**Lipids in microdissected lung conducting airways of control female mice (24 h group)**

Conducting airways were microdissected from the lungs of untreated female mice that served as controls in a naphthalene time-course study, then extracted for lipids. The extracts were profiled by reversed-phase liquid chromatography–mass spectrometry. Lipids are named by class and total carbons:double bonds, so species such as TG 54:3 cover several possible fatty-acid combinations.

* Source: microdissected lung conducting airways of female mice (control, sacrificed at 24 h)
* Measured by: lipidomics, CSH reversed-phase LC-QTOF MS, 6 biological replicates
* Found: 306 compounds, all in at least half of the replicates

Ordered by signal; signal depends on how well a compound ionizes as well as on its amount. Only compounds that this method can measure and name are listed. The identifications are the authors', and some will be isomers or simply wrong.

1. TG 54:3
2. TG 50:2
3. TG 54:4
4. TG 54:5
5. FA 18:0
6. PC 34:2
7. TG 50:1
8. TG 52:2
9. TG 48:1
10. TG 50:3
11. PC 30:0
12. FA 16:0
13. TG 52:1
14. SM 34:1
15. PC 38:4
16. TG 54:2
17. PC 40:6
18. TG 48:2
19. FA 18:1
20. SM 36:1
21. TG 46:1
22. SM 42:2
23. PE 38:4
24. FA 20:4
25. FA 18:2
26. Cer 42:1
27. TG 52:5
28. TG 48:0
29. PC 32:0
30. PC 36:3
31. PC 32:1
32. PE 40:6
33. Cer 34:1
34. PC 34:1
35. LPC 16:0
36. TG 46:0
37. LPC 18:0
38. PG 34:0
39. SM 34:0
40. SM 42:3
41. PC 38:3
42. SM 40:1
43. PE 38:6
44. PC 36:2
45. TG 56:4
46. TG 56:5
47. FA 22:6
48. PC 31:0
49. TG 48:3
50. SM 38:1
51. PC 40:5
52. TG 51:3
53. PC 36:1
54. TG 56:6
55. TG 53:3
56. SM 42:1
57. DG 34:1
58. PC 40:4
59. TG 56:3
60. FA 16:1
61. Cer 40:1
62. TG 56:7
63. SM 36:2
64. TG 51:2
65. PC 38:5
66. TG 54:1
67. Cer 42:2
68. TG 46:2
69. DG 32:0
70. TG 51:1
71. PC 33:1
72. TG 44:0
73. PG 32:1
74. Cer 36:1
75. DG 36:3
76. PC 36:4
77. TG 54:7
78. TG 53:2
79. TG 58:6
80. PE 40:4
81. PG 32:0
82. PE 36:1
83. Cer 38:1
84. PC 38:2
85. PC 38:6
86. TG 53:4
87. DG 32:1
88. SM 38:2
89. TG 49:2
90. PC 34:3
91. FA 20:1
92. FA 20:3
93. PE 40:5
94. DG 36:2
95. DG 36:0
96. SM 36:0
97. PC 30:1
98. PC 35:1
99. PC 35:2
100. DG 38:4
101. TG 52:4
102. SM 34:2
103. TG 40:1
104. DG 34:0
105. TG 52:0
106. TG 54:6
107. PC 40:8
108. PC 33:0
109. FA 14:0
110. TG 58:5
111. TG 58:9
112. SM 40:2
113. FA 20:0
114. Cer 40:2
115. DG 36:1
116. PC 28:0
117. PE 36:3
118. SM 41:1
119. TG 56:8
120. FA 24:0
121. TG 51:4
122. LPE 16:0
123. TG 58:8
124. TG 50:5
125. TG 46:3
126. FA 17:0
127. FA 20:2
128. PE 38:3
129. TG 53:5
130. GlcCer 42:1
131. DG 34:3
132. FA 22:0
133. PC 37:4
134. DG 36:4
135. SM 37:1
136. PC 34:0
137. Cholesterol
138. TG 47:2
139. TG 58:2
140. TG 49:3
141. Cer 34:2
142. FA 20:5
143. DG 38:6
144. PC 33:2
145. TG 56:2
146. PC 38:1
147. LPC 17:0
148. FA 22:1
149. TG 42:2
150. PE 32:1
151. FA 24:1
152. GlcCer 42:2
153. PC 32:3
154. SM 33:1
155. PG 30:0
156. TG 42:1
157. TG 58:10
158. FA 15:0
159. TG 56:1
160. FA 12:0
161. DG 38:5
162. PC 36:5
163. TG 60:3
164. PC 36:0
165. FA 18:3
166. PC 38:7
167. PC 31:1
168. TG 47:0
169. TG 49:0
170. GlcCer 41:1
171. SM 39:1
172. Cer 43:1
173. LPC 18:1
174. PC 39:6
175. PC 40:7
176. SM 38:0
177. PE 36:4
178. Cer 42:0
179. TG 60:11
180. PC 42:10
181. TG 48:4
182. SM 40:0
183. TG 42:3
184. Inosine
185. PE 40:8
186. TG 53:1
187. DG 39:7
188. SM 41:2
189. DG 38:3
190. TG 50:4
191. TG 55:3
192. PC 37:2
193. TG 58:1
194. PC 29:0
195. PC 42:6
196. TG 54:0
197. PC 32:2
198. TG 52:7
199. Cer 39:1
200. TG 55:2
201. PE 34:2
202. PC 36:6
203. LPE 17:1
204. GlcCer 40:1
205. BMP 34:2
206. DG 32:2
207. PC 39:4
208. TG 58:4
209. PC 35:4
210. SM 42:0
211. CE 22:2
212. LPC 18:2
213. PE 36:5
214. TG 60:4
215. TG 50:6
216. SM 32:1
217. TG 53:6
218. FA 9:0
219. PC 26:0
220. PC 40:1
221. TG 58:11
222. TG 60:12
223. FA 10:0
224. PC 42:1
225. PC 24:0
226. TG 54:8
227. PC 42:5
228. LPE 18:1
229. LPC 20:0
230. PC 37:3
231. FA 22:2
232. LPE 22:6
233. TG 56:9
234. LPC 16:1
235. PE 38:7
236. TG 60:1
237. DG 36:5
238. DG 30:0
239. PC 37:6
240. PE 39:6
241. PG 34:1
242. TG 40:0
243. SM 44:2
244. PC 38:0
245. BMP 44:12
246. FA 13:0
247. PC 35:0
248. PC 42:2
249. LPC 14:0
250. FA 11:0
251. FA 8:0
252. PC 40:0
253. DG 18:0
254. BMP 40:8
255. LPC 20:4
256. TG 66:2
257. PC 42:4
258. FA 14:1
259. DG 33:1
260. SM 43:2
261. PC 44:4
262. DG 31:0
263. PC 34:4
264. TG 46:4
265. BMP 40:7
266. BMP 36:3
267. LPC 22:6
268. CE 22:6
269. PC 25:0
270. TG 48:5
271. DG 35:1
272. BMP 32:1
273. Cer 32:1
274. GlcCer 34:1
275. LPC 15:0
276. LPC 20:1
277. BMP 42:10
278. LPC 20:2
279. PC 23:0
280. BMP 44:11
281. LPC 12:0
282. Gal-Gal-Cer 34:1
283. BMP 36:4
284. LPC 20:3
285. FA 15:1
286. TG 46:5
287. SM 32:0
288. BMP 38:6
289. LacCer 42:2
290. CAR 14:1
291. LPE 18:2
292. CE 18:2
293. LPC 22:4
294. LPC 18:3
295. LPC 22:5
296. CAR 10:0
297. CAR 14:2
298. LPC 17:1
299. TG 66:3
300. CE 20:5
301. CE 20:4
302. CE 16:0
303. CE 16:1
304. CE 18:3
305. CE 18:1
306. LPC 13:0

Triacylglycerols, free palmitic and stearic acid, and phosphatidylcholines such as PC 34:2 and PC 30:0 give the strongest signals. Further triacylglycerols and phosphatidylcholines fill most of the remaining upper ranks, with a few sphingomyelins and ceramides. Peak heights also depend on how well each class ionizes, so they do not compare amounts across lipid classes.